# Imidazole glycerol phosphate synthase hisHF (his-6), Neurospora crassa [Q1K5X9]

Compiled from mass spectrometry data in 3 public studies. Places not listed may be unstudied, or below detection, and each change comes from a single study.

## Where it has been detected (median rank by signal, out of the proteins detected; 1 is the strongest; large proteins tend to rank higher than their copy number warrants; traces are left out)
cultured cells; #310 of 3200 (2 studies, 210 to 400)
mycelium; #360 of 3600 (1 study)
conidia; #680 of 3600 (1 study)